# SGK3, Serine/threonine-protein kinase Sgk3, Homo sapiens

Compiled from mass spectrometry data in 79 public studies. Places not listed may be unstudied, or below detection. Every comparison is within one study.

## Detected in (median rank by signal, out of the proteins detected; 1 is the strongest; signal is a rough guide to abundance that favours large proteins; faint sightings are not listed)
• trophectoderm-like cells  no. 1200 of 8600 (1 study)
• NCI-H660 cells  no. 2500 of 9500 (1 study)
• HCC1937 cells  no. 1700 of 4100 (1 study)
• liver  no. 2500 of 6600 (2 studies, 280 to 4700)
• glioblastoma cells  no. 2000 of 3600 (1 study)
• low-density neutrophils  no. 1900 of 3200 (1 study)
• monocytes  no. 1900 of 2800 (1 study)
• iPSC-derived retinal pigment epithelium  no. 3200 of 7600 (1 study)
• monocytes (Homo sapiens with Zika virus)  no. 2000 of 2800 (1 study)
• THP-1 macrophages  no. 2700 of 4800 (4 studies, 2100 to 3300)
• THP-1 cells  no. 2900 of 5100 (3 studies, 2900 to 3600)
• THP-1 macrophages (Homo sapiens with Vaccinia virus)  no. 3500 of 7200 (1 study)
• MM1 cells  no. 3300 of 6400 (2 studies, 2700 to 3900)
• monocyte-derived macrophages  no. 3200 of 5800 (3 studies, 2400 to 3600)
• MDA-MB-415 cells  no. 2800 of 4000 (1 study)
• microglia  no. 3700 of 7200 (1 study)
• iPSC-derived microglia  no. 3600 of 6700 (2 studies, 3500 to 3700)
• LNCaP cells  no. 4200 of 8800 (1 study)
• bone marrow plasma cells  no. 3500 of 5900 (1 study)
• BT-474 cells  no. 3200 of 4800 (1 study)
• BT-549 cells  no. 3200 of 4800 (1 study)
• mobilized peripheral blood CD34+ cells  no. 4300 of 8300 (1 study)
• retinal pigment epithelium  no. 4000 of 7100 (1 study)
• leukemic stem/progenitor cells  no. 4200 of 7800 (1 study)
• dermal microvascular endothelial cells  no. 3900 of 6500 (1 study)
• MOLM-13 cells  no. 4300 of 7600 (2 studies, 3900 to 4700)
• SCaBER cells  no. 3700 of 5400 (1 study)
• peripheral blood leukemia cells  no. 3900 of 5600 (1 study)
• peripheral blood mononuclear cells  no. 4100 of 6500 (2 studies, 3900 to 4400)
• IMR-90 cells  no. 4500 of 7500 (1 study)
• HAP1 cells  no. 4800 of 8200 (2 studies, 3100 to 6400)
• HEK293T cells  no. 4900 of 8100 (2 studies, 4500 to 5300)
• MV4-11 cells  no. 4600 of 7400 (3 studies, 3600 to 6100)
• PC-3 cells  no. 5200 of 9000 (1 study)
• MDA-MB-468 cells  no. 5800 of 11000 (1 study)
• SK-MEL-28 cells  no. 5800 of 11000 (1 study)
• U937 cells  no. 4800 of 7300 (1 study)
• pancreatic tumor  no. 4900 of 7600 (1 study)
• MCF-7 cells  no. 4600 of 6600 (3 studies, 3600 to 5500)
• SW480 cells  no. 4900 of 7200 (2 studies, 3500 to 6200)
• A549 cells  no. 5400 of 8600 (2 studies, 4400 to 6400)
• HEK293 cells  no. 5500 of 8900 (6 studies, 3800 to 6100)
• HT-29 cells  no. 5200 of 7500 (1 study)
• HepG2 cells  no. 5500 of 8200 (1 study)
• Flp-In T-REx 293 cells  no. 5600 of 8300 (1 study)
• SK-MEL-2 cells  no. 5600 of 8000 (1 study)
• Huh7 cells  no. 6500 of 10000 (2 studies, 5900 to 7200)
• 1321N1 cells  no. 7400 of 11000 (1 study)

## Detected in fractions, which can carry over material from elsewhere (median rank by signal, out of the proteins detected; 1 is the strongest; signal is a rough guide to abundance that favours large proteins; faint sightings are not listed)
• retinal pigment epithelium, mitochondria-enriched fraction  no. 1200 of 4100 (1 study)

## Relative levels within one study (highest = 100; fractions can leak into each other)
• HCC2157 cells 100, HCC1599 cells 53, HCC1937 cells 31, MDA-MB-468 cells 30, down to SUM185PE cells 24
• COG-LL-394h cells 100, COG-LL-355h cells 86, Kasumi-10 cells 68, MHH-CALL-3 cells 58, down to CCRF-CEM cells 15

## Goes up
• apical-out suspension culture vs Matrigel culture, both in differentiation medium for 6 days, in human jejunal enteroids derived from adult stem cells: quantified only in Apical-out enteroids (n=4)
• 10 nM R1881 vs ethanol vehicle, in human LNCaP cells grown in charcoal-stripped serum medium: 3.1-fold (n=3)
• RMC-7977 (168 h) vs DMSO, in human PANC-1 pancreatic cancer cells: 1.8-fold (n=3)
• 10 µM TBBPA vs DMSO (8 days), in in vitro differentiated human SGBS adipocytes: 1.8-fold (n=4)
• LPS + IFNγ (48 h) vs PBS control, in PMA-differentiated human THP-1 macrophages: 3-fold (n=4)

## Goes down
• riboflavin-deficient vs 1 µM riboflavin medium, 144 h, in human A375 melanoma cells: 2.6-fold (n=5)
• hypoxia (1% O2, 1 week) vs normoxia (21% O2), in human HEK293 wild-type cells: 1.9-fold (n=3)
• doxycycline-induced SPG7 E409Q vs uninduced (DMSO), in human HEK cells with inducible His-tagged SPG7: 1.6-fold (n=5)
• acetaminophen plus interleukin-6 vs interleukin-6 alone, in human HepG2 hepatoma cells: 1.6-fold (n=3)
• DMAG-17 (3 days) vs untreated, in proliferative early-passage human IMR90 lung fibroblasts: 2-fold (n=3)
• chronic BRAF-inhibitor resistant vs parental, both DMSO-treated, in human K029A melanoma cells: 4.5-fold (n=3)
• tamoxifen-resistant (TAMR) vs parental, both serum-starved and unstimulated, in human MCF7 breast cancer cells: quantified only in parental 0 min (n=3)
• doxycycline-induced CDS2 knockout vs DMSO vehicle, in human OMM2.5 uveal melanoma cells expressing Cas9 with a doxycycline-inducible CDS2 sgRNA: 1.5-fold (n=3)
• 12 h after enzymatic dissociation vs undissociated monolayer, in human induced pluripotent stem cell-derived retinal pigment epithelium monolayers: 1.4-fold (n=3)
• 48 h after enzymatic dissociation vs undissociated monolayer, in human induced pluripotent stem cell-derived retinal pigment epithelium monolayers: 2-fold (n=3)
• Semliki Forest virus infection vs mock, in human THP-1 cells: 4.6-fold (n=4)

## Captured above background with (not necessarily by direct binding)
• XO44 probe vs no probe, in XO44 kinase-probe pull-downs from human HEK293T cells: quantified only in probe only (n=2)
• endosome APEX2 (2xFYVE) vs cytosolic APEX2 (NES), in streptavidin pull-downs of APEX2-biotinylated proteins from human HEK293T cells: 2.4-fold (n=3)
• XO44 probe vs no-probe vehicle, in XO44 probe pull-downs from human MV4-11 cells: quantified only in Probe only (n=2)
• XO44 probe vs no probe, in XO44 probe pull-downs from human MV4-11 cells: quantified only in Probe only (n=2)
• 1 µM XO44 probe vs no probe (DMSO only), in XO44 probe pull-downs from human MV4-11 cells: quantified only in Probe only (n=2)
• XO44 probe vs DMSO without probe, in streptavidin pull-downs from human RPE1 cells: quantified only in RPE1 XO44 (n=2)

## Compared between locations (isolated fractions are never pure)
• nucleus vs cytosol, resting cells, in Homo sapiens CD4+ T cells: 2.8-fold lower (n=3)
• membrane/organelle fraction vs cytosol, resting cells, in Homo sapiens CD4+ T cells: 2.3-fold lower (n=3)

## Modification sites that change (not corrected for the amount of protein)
• S126 and/or S129 phosphorylation (Q96BR1): long-term estrogen-deprived (LTED) vs parental, both serum-starved and unstimulated, in human MCF7 breast cancer cells: 3.4-fold lower (n=3)
• S126 and/or S129 phosphorylation (Q96BR1): tamoxifen-resistant (TAMR) vs parental, both serum-starved and unstimulated, in human MCF7 breast cancer cells: 17-fold lower (n=3)
• S126 and/or S129 phosphorylation (Q96BR1): vvDD-IL2 vaccinia virus infection vs mock, in human PANC-1 pancreatic carcinoma cells: 1.4-fold lower (n=4)
• S126 and/or S129 phosphorylation (Q96BR1): okadaic acid vs untreated, in human retinal pigment epithelial cells: 1.4-fold lower (n=3)
• S129 phosphorylation (Q96BR1): MRTX1257 (24 h) vs DMSO, in human MIA PaCa-2 pancreatic cancer cells: 1.4-fold higher (n=4)